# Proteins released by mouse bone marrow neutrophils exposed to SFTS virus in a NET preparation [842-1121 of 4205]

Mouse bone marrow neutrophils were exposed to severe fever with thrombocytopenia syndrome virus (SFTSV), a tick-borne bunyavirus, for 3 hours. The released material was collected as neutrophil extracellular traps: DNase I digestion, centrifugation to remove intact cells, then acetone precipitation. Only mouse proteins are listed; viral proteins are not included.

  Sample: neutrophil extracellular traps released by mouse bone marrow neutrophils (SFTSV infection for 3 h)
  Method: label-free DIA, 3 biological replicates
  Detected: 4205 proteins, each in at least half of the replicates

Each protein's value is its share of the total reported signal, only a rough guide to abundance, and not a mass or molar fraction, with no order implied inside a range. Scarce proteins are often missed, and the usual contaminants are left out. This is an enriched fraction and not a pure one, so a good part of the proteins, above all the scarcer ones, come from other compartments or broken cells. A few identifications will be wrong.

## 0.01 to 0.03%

| Gene | Protein name |
| --- | --- |
| 1600014C10Rik | RIKEN cDNA 1600014C10 gene |
| Aacs | Acetoacetyl-CoA synthetase |
| Abr | Active breakpoint cluster region-related protein |
| Aco2 | Aconitate hydratase, mitochondrial |
| Actl6a | Actin-like protein 6A |
| Actr1a/Actr1b | Alpha-centractin |
| Adamts1 | A disintegrin and metalloproteinase with thrombospondin motifs 1 |
| Adk | Adenosine kinase |
| Adrm1 | Proteasomal ubiquitin receptor ADRM1 |
| Adss2 | Adenylosuccinate synthetase isozyme 2 |
| Ago2 | Protein argonaute-2 |
| Ahsa1 | Activator of 90 kDa heat shock protein ATPase homolog 1 |
| Aip | AH receptor-interacting protein |
| Akr1c14 | 3-alpha-hydroxysteroid dehydrogenase type 1 |
| Aldh16a1 | Aldehyde dehydrogenase family 16 member A1 |
| Aldoc/Aldoa | Fructose-bisphosphate aldolase C |
| Anp32b | Acidic leucine-rich nuclear phosphoprotein 32 family member B |
| Aoc3/Aoc2 | Amine oxidase [copper-containing] 3 |
| Ap1g1 | AP-1 complex subunit gamma-1 |
| Ap2a2 | AP-2 complex subunit alpha-2 |
| Ap2s1 | AP-2 complex subunit sigma |
| Apaf1 | Apoptotic protease-activating factor 1 |
| Apeh | Acylamino-acid-releasing enzyme |
| Arhgap4 | Rho GTPase activating protein 4 |
| Arhgef6 | Rho guanine nucleotide exchange factor 6 |
| Arpc5l | Actin-related protein 2/3 complex subunit 5-like protein |
| Atg3 | Ubiquitin-like-conjugating enzyme ATG3 |
| Atox1 | Copper transport protein ATOX1 |
| Bag6 | Large proline-rich protein BAG6 |
| Bdh2 | Dehydrogenase/reductase SDR family member 6 |
| C5ar1 | C5a anaphylatoxin chemotactic receptor 1 |
| Cacybp | Calcyclin-binding protein |
| Carhsp1 | Calcium-regulated heat stable protein 1 |
| Cars1 | Cysteine--tRNA ligase, cytoplasmic |
| Cast | Calpastatin |
| Ccar1 | Cell division cycle and apoptosis regulator protein 1 |
| Ccdc88b | Coiled-coil domain-containing protein 88B |
| Cd14 | Monocyte differentiation antigen CD14 |
| Cdc37 | Hsp90 co-chaperone Cdc37 |
| Cdh6 | Cadherin-6 |
| Chd4 | Chromodomain-helicase-DNA-binding protein 4 |
| Chmp1a | Charged multivesicular body protein 1a |
| Clstn1 | Calsyntenin-1 |
| Copb1 | Coatomer subunit beta |
| Cops3 | COP9 signalosome complex subunit 3 |
| Cpne2 | Copine-2 |
| Crispld2 | Cysteine-rich secretory protein LCCL domain-containing 2 |
| Csrp1 | Cysteine and glycine-rich protein 1 |
| Cul3 | Cullin-3 |
| Dag1 | Dystroglycan 1 |
| Dctn2 | Dynactin subunit 2 |
| Ddx19a | ATP-dependent RNA helicase DDX19A |
| Ddx3y/Ddx3x | ATP-dependent RNA helicase DDX3Y |
| Ddx5 | Probable ATP-dependent RNA helicase DDX5 |
| Dnaja2 | DnaJ homolog subfamily A member 2 |
| Dnajc8 | DnaJ homolog subfamily C member 8 |
| Dnase1 | Deoxyribonuclease-1 |
| Dock2 | Dedicator of cytokinesis protein 2 |
| Dpp3 | Dipeptidyl peptidase 3 |
| Dpysl3 | Dihydropyrimidinase-related protein 3 |
| Drap1 | Dr1-associated corepressor |
| Dsp | Desmoplakin |
| Ear2 | Eosinophil cationic protein 2 |
| Eftud2 | 116 kDa U5 small nuclear ribonucleoprotein component |
| Eif3d | Eukaryotic translation initiation factor 3 subunit D |
| Eif3g | Eukaryotic translation initiation factor 3 subunit G |
| Eif3h | Eukaryotic translation initiation factor 3 subunit H |
| Eif3i | Eukaryotic translation initiation factor 3 subunit I |
| Eif3l | Eukaryotic translation initiation factor 3 subunit L |
| Eloc | Elongin-C |
| Eprs1 | Bifunctional glutamate/proline--tRNA ligase |
| Erp29 | Endoplasmic reticulum resident protein 29 |
| F13a1 | Coagulation factor XIII A chain |
| F5 | Coagulation factor V |
| Fcer1g | High affinity immunoglobulin epsilon receptor subunit gamma |
| Fen1 | Flap endonuclease 1 |
| Fes | Tyrosine-protein kinase Fes/Fps |
| Fh | Fumarate hydratase, mitochondrial |
| Fmnl1 | Formin-like protein 1 |
| Fmod | Fibromodulin |
| Get3 | ATPase GET3 |
| Gfus | GDP-L-fucose synthase |
| Git2 | ARF GTPase-activating protein GIT2 |
| Glrx3 | Glutaredoxin-3 |
| Glul | Glutamine synthetase |
| Gmip | GEM-interacting protein |
| Gpd1l | Glycerol-3-phosphate dehydrogenase 1-like protein |
| Grk2 | Beta-adrenergic receptor kinase 1 |
| Grk3/Grk2 | G protein-coupled receptor kinase 3 |
| Gusb | Beta-glucuronidase |
| H2-D1 | H-2 class I histocompatibility antigen, D-B alpha chain |
| Hdac4 | Histone deacetylase 4 |
| Hdhd2 | Haloacid dehalogenase-like hydrolase domain-containing protein 2 |
| Hnrnpr | Heterogeneous nuclear ribonucleoprotein R |
| Hnrnpul1 | Heterogeneous nuclear ribonucleoprotein U-like protein 1 |
| Hp1bp3 | Heterochromatin protein 1-binding protein 3 |
| Hsd11b1 | 11-beta-hydroxysteroid dehydrogenase 1 |
| Hspa1b/Hspa1a | Heat shock 70 kDa protein 1B |
| Hspa2 | Heat shock-related 70 kDa protein 2 |
| Hsph1 | Heat shock protein 105 kDa |
| Iars1 | Isoleucine--tRNA ligase, cytoplasmic |
| Igfbp2 | Insulin-like growth factor-binding protein 2 |
| Impa2 | Inositol monophosphatase 2 |
| Insrr | Insulin receptor-related protein |
| Isyna1 | Inositol-3-phosphate synthase 1 |
| Itga2b | Integrin alpha-IIb |
| Itgb1 | Integrin beta-1 |
| Itih1 | Inter-alpha-trypsin inhibitor heavy chain H1 |
| Khdrbs1 | KH domain-containing, RNA-binding, signal transduction-associated protein 1 |
| Lamc1 | Laminin subunit gamma-1 |
| Lamp1 | Lysosome-associated membrane glycoprotein 1 |
| Lmnb2 | Lamin-B2 |
| Lrrfip1 | Leucine-rich repeat flightless-interacting protein 1 |
| Lsm7 | U6 snRNA-associated Sm-like protein LSm7 |
| Ltbp4 | Latent-transforming growth factor beta-binding protein 4 |
| Lypla2 | Acyl-protein thioesterase 2 |
| Mad2l1 | Mitotic spindle assembly checkpoint protein MAD2A |
| Man2b1 | Lysosomal alpha-mannosidase |
| Mapk14 | Mitogen-activated protein kinase 14 |
| Mapre3 | Microtubule-associated protein RP/EB family member 3 |
| Matr3 | Matrin-3 |
| Mcemp1 | Mast cell-expressed membrane protein 1 |
| Mcm5 | DNA replication licensing factor MCM5 |
| Mcm6 | DNA replication licensing factor MCM6 |
| Mcm7 | DNA replication licensing factor MCM7 |
| Mtpn | Myotrophin |
| Mvp | Major vault protein |
| Myg1 | MYG1 exonuclease |
| Nae1 | NEDD8-activating enzyme E1 regulatory subunit |
| Naga | Alpha-N-acetylgalactosaminidase |
| Nampt | Nicotinamide phosphoribosyltransferase |
| Nap1l1 | Nucleosome assembly protein 1-like 1 |
| Napa | Alpha-soluble NSF attachment protein |
| Nars1 | Asparagine--tRNA ligase, cytoplasmic |
| Nckap1l | Nck-associated protein 1-like |
| Ndrg1 | Protein NDRG1 |
| Necap2 | Adaptin ear-binding coat-associated protein 2 |
| Nedd4 | E3 ubiquitin-protein ligase NEDD4 |
| Neo1 | Neogenin |
| Nmral1 | NmrA-like family domain-containing protein 1 |
| Nmt1 | Glycylpeptide N-tetradecanoyltransferase 1 |
| Nrdc | Nardilysin |
| Nt5c | 5'(3')-deoxyribonucleotidase, cytosolic type |
| Nudt21 | Cleavage and polyadenylation specificity factor subunit 5 |
| Ogdh | 2-oxoglutarate dehydrogenase complex component E1 |
| Pabpn1 | Polyadenylate-binding protein 2 |
| Paics | Bifunctional phosphoribosylaminoimidazole carboxylase/phosphoribosylaminoimidazole succinocarboxamide synthetase |
| Pcmt1 | Protein-L-isoaspartate(D-aspartate) O-methyltransferase |
| Pdcd6 | Programmed cell death protein 6 |
| Pfas | Phosphoribosylformylglycinamidine synthase |
| Plbd2 | Putative phospholipase B-like 2 |
| Postn | Periostin |
| Ppa1 | Inorganic pyrophosphatase |
| Ppih | Peptidyl-prolyl cis-trans isomerase H |
| Ppp1cb | Serine/threonine-protein phosphatase PP1-beta catalytic subunit |
| Ppp1r7 | Protein phosphatase 1 regulatory subunit 7 |
| Ppp2r2a | Serine/threonine-protein phosphatase 2A 55 kDa regulatory subunit B alpha isoform |
| Ppp4c | Serine/threonine-protein phosphatase 4 catalytic subunit |
| Ppp5c | Serine/threonine-protein phosphatase 5 |
| Ppp6c | Serine/threonine-protein phosphatase 6 catalytic subunit |
| Pram1 | PML-RARA-regulated adapter molecule 1 |
| Prep | Prolyl endopeptidase |
| Prg2 | Bone marrow proteoglycan |
| Prkaa1 | 5'-AMP-activated protein kinase catalytic subunit alpha-1 |
| Prkaca/Prkacb | cAMP-dependent protein kinase catalytic subunit alpha |
| Prmt5 | Protein arginine N-methyltransferase 5 |
| Psmb9 | Proteasome subunit beta type-9 |
| Psmc4 | 26S proteasome regulatory subunit 6B |
| Psmc5 | 26S proteasome regulatory subunit 8 |
| Psmc6 | 26S proteasome regulatory subunit 10B |
| Psmd3 | 26S proteasome non-ATPase regulatory subunit 3 |
| Ptk7 | Inactive tyrosine-protein kinase 7 |
| Ptpn11 | Tyrosine-protein phosphatase non-receptor type 11 |
| Pycard | Apoptosis-associated speck-like protein containing a CARD |
| Pygb | Glycogen phosphorylase, brain form |
| Rab2a | Ras-related protein Rab-2A |
| Rab5a | Ras-related protein Rab-5A |
| Rab6a | Ras-related protein Rab-6A |
| Rab8b | Ras-related protein Rab-8B |
| Rars1 | Arginine--tRNA ligase, cytoplasmic |
| Rbmxl1 | RNA binding motif protein, X-linked-like-1 |
| Rela | Transcription factor p65 |
| Rpl18a | Large ribosomal subunit protein eL20 |
| Rpl35 | Large ribosomal subunit protein uL29 |
| Rpl36 | Large ribosomal subunit protein eL36 |
| Rpl4 | Large ribosomal subunit protein uL4 |
| Rps10 | Small ribosomal subunit protein eS10 |
| Rps17 | Small ribosomal subunit protein eS17 |
| Rps18 | Small ribosomal subunit protein uS13 |
| Rps2 | Small ribosomal subunit protein uS5 |
| Rtn4 | Reticulon-4 |
| Sephs1 | Selenide, water dikinase 1 |
| Septin11 | Septin-11 |
| Septin5 | Septin-5 |
| Serpinb6 | Serpin B6 |
| Sf3a2 | Splicing factor 3A subunit 2 |
| Sh3gl1 | Endophilin-A2 |
| Shmt1 | Serine hydroxymethyltransferase, cytosolic |
| Sirpa | Tyrosine-protein phosphatase non-receptor type substrate 1 |
| Skap2 | Src kinase-associated phosphoprotein 2 |
| Smc1a | Structural maintenance of chromosomes protein 1A |
| Snap23 | Synaptosomal-associated protein 23 |
| Snrnp200 | U5 small nuclear ribonucleoprotein 200 kDa helicase |
| Snrpg | Small nuclear ribonucleoprotein G |
| Spn | Leukosialin |
| Srsf4 | Serine/arginine-rich splicing factor 4 |
| Ssbp1 | Single-stranded DNA-binding protein, mitochondrial |
| Stfa2 | Stefin-2 |
| Stk26 | Serine/threonine-protein kinase 26 |
| Stmn2 | Stathmin-2 |
| Stx7 | Syntaxin-7 |
| Sun2 | SUN domain-containing protein 2 |
| Syk | Tyrosine-protein kinase SYK |
| Timm8a1 | Mitochondrial import inner membrane translocase subunit Tim8 A |
| Tnfaip8 | Tumor necrosis factor alpha-induced protein 8 |
| Tollip | Toll-interacting protein |
| Tom1 | Target of Myb1 membrane trafficking protein |
| Tpp2 | Tripeptidyl-peptidase 2 |
| Tra2b | Transformer-2 protein homolog beta |
| Trappc3 | Trafficking protein particle complex subunit 3 |
| Ttr | Transthyretin |
| Twf1 | Twinfilin-1 |
| U2af1 | Splicing factor U2AF 35 kDa subunit |
| Uba3 | NEDD8-activating enzyme E1 catalytic subunit |
| Ube2h | Ubiquitin-conjugating enzyme E2 H |
| Ubxn1 | UBX domain-containing protein 1 |
| Uchl3 | Ubiquitin carboxyl-terminal hydrolase isozyme L3 |
| Ufc1 | Ubiquitin-fold modifier-conjugating enzyme 1 |
| Uggt1 | UDP-glucose:glycoprotein glucosyltransferase 1 |
| Vars1 | Valine--tRNA ligase |
| Vps26b | Vacuolar protein sorting-associated protein 26B |
| Xpnpep1 | Xaa-Pro aminopeptidase 1 |
| Xrcc5 | X-ray repair cross-complementing protein 5 |

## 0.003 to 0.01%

| Gene | Description |
| --- | --- |
| Acat2 | Acetyl-CoA acetyltransferase, cytosolic |
| Adprh | ADP-ribosylhydrolase ARH1 |
| Ap2a1 | AP-2 complex subunit alpha-1 |
| Arf5 | ADP-ribosylation factor 5 |
| Arhgap45 | Rho GTPase-activating protein 45 |
| Arsb | Arylsulfatase B |
| Asl | Argininosuccinate lyase |
| Asns | Asparagine synthetase [glutamine-hydrolyzing] |
| Btf3l4 | Transcription factor BTF3 homolog 4 |
| Bub3 | Mitotic checkpoint protein BUB3 |
| Capn2 | Calpain-2 catalytic subunit |
| Cert1 | Ceramide transfer protein |
| Copg2 | Coatomer subunit gamma-2 |
| Csk | Tyrosine-protein kinase CSK |
| Dcps | m7GpppX diphosphatase |
| Denr | Density-regulated protein |
| Dera | Deoxyribose-phosphate aldolase |
| Efemp1 | EGF-containing fibulin-like extracellular matrix protein 1 |
| Eif3m | Eukaryotic translation initiation factor 3 subunit M |
| Eif6 | Eukaryotic translation initiation factor 6 |
| Gapvd1 | GTPase-activating protein and VPS9 domain-containing protein 1 |
| Ggt1 | Glutathione hydrolase 1 proenzyme |
| Gnai3 | Guanine nucleotide-binding protein G(i) subunit alpha-3 |
| Gps1 | COP9 signalosome complex subunit 1 |
| Igf2r | Cation-independent mannose-6-phosphate receptor |
| Kif5b | Kinesin-1 heavy chain |
| Lcp2 | Lymphocyte cytosolic protein 2 |
| Lman2 | Vesicular integral-membrane protein VIP36 |
| Luc7l2 | Putative RNA-binding protein Luc7-like 2 |
| Map2k1 | Dual specificity mitogen-activated protein kinase kinase 1 |
| Mapre1 | Microtubule-associated protein RP/EB family member 1 |
| P10404 | MLV-related proviral Env polyprotein |
| Pfdn1 | Prefoldin subunit 1 |
| Pik3c3 | Phosphatidylinositol 3-kinase catalytic subunit type 3 |
| Pitpnb | Phosphatidylinositol transfer protein beta isoform |
| Psmd12 | 26S proteasome non-ATPase regulatory subunit 12 |
| Pstpip2 | Proline-serine-threonine phosphatase-interacting protein 2 |
| Ptms | Parathymosin |
| Rigi | Antiviral innate immune response receptor RIG-I |
| Rpl15 | Large ribosomal subunit protein eL15 |
| Rprd1b | Regulation of nuclear pre-mRNA domain-containing protein 1B |
| Rps6ka3 | Ribosomal protein S6 kinase alpha-3 |
| Sh3bp1 | SH3 domain-binding protein 1 |
| Srsf10 | Serine/arginine-rich splicing factor 10 |
| Tnpo1 | Transportin-1 |
| Urod | Uroporphyrinogen decarboxylase |
| Uso1 | General vesicular transport factor p115 |